Title: SET2 – Histone-lysine N-methyltransferase, H3 lysine-36 specific in Saccharomyces cerevisiae

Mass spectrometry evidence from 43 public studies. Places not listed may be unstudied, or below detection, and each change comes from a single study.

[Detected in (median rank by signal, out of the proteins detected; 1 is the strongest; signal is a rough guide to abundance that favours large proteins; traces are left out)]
- cultured cells; #1900 of 3700 (36 studies, middle half 1200 to 2200)

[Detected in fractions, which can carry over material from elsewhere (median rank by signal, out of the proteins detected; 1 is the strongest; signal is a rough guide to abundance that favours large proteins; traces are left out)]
- cultured cells, crude membranes; #800 of 3500 (1 study)
- cultured cells, chromatin; #890 of 4000 (1 study)

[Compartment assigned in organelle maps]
- nucleus; yeast cells

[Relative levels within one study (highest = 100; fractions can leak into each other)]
- fractions of cultured cells: crude membranes 100, whole 68, ER membranes, Rtn1 immunoisolation 48, carbonate-washed membranes 32
- fractions of cultured cells: 78,000 g pellet 100, 24,000 g pellet 62, 6,000 g pellet 53, 12,000 g pellet 52, down to 1,000 g pellet 23

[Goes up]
- tunicamycin (2 h) vs untreated — wild-type Saccharomyces cerevisiae cells grown in SCD medium — 1.5-fold (n=4)
- 42 °C for 60 min vs 25 °C, wild type — Saccharomyces cerevisiae cells — 3.4-fold (n=3)
- 2 h recovery vs YPE growth, wild type — Saccharomyces cerevisiae cells — 2-fold (n=3)

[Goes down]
- tunicamycin (4 h) vs untreated — wild-type Saccharomyces cerevisiae cells grown in SCD medium — 4.6-fold (n=4)
- 42 °C for 30 min then recovery at 25 °C vs 25 °C — soluble fraction of Saccharomyces cerevisiae cultures — 2.8-fold (n=3)
- NatA knockout vs wild type, both grown on glycerol — BY4741 yeast cells — 2.6-fold (n=3)
- 2 ug/ml tunicamycin (3 h) vs untreated — whole-cell homogenate of Saccharomyces cerevisiae (strain SSY122) cells grown in SCD medium — 1.8-fold (n=3)
- ethanol vs glucose as carbon source, wild type — Saccharomyces cerevisiae cells — 2-fold (n=4)

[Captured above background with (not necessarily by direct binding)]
- Prp43-TAP pull-down vs untagged control pull-down — TAP pull-downs from Saccharomyces cerevisiae BY4741 cells grown in YPD — 3.5-fold (n=4)

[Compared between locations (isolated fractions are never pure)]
- Elo3-isolated ER membranes vs whole cell lysate — Saccharomyces cerevisiae cells expressing Elo3 bait grown in SCD complete medium — 1.8-fold lower (n=3)
- Rtn1-isolated ER membranes vs whole cell lysate — Saccharomyces cerevisiae cells expressing Rtn1 bait grown in SCD complete medium — 1.8-fold lower (n=3)

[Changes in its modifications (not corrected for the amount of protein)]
- S10 phosphorylation (P46995): 8 days of starvation vs exponential growth, both untreated — Saccharomyces cerevisiae cells grown in SD medium — 3.6-fold higher (n=3)
- S516 phosphorylation (P46995): nitrogen starvation vs exponential growth, wild type — Saccharomyces cerevisiae wild-type cells grown in synthetic dextrose complete medium — 2.3-fold lower (n=6)
- S522 phosphorylation (P46995): rim15 deletion vs wild type, both treated with rapamycin for 1 h — Saccharomyces cerevisiae cells grown in synthetic dextrose complete medium — 2.5-fold lower (n=3)
- S522 phosphorylation (P46995): starvation vs exponential growth — Saccharomyces cerevisiae BY4741 cells — 4-fold lower (n=2)
- S718 phosphorylation (P46995): nitrogen starvation vs exponential growth, wild type — Saccharomyces cerevisiae wild-type cells grown in synthetic dextrose complete medium — 2-fold higher (n=6)
- S8 phosphorylation (P46995): 8 days of starvation vs exponential growth, both untreated — Saccharomyces cerevisiae cells grown in SD medium — 2.7-fold higher (n=3)
- T518 phosphorylation (P46995): starvation vs exponential growth — Saccharomyces cerevisiae BY4741 cells — 19-fold higher (n=2)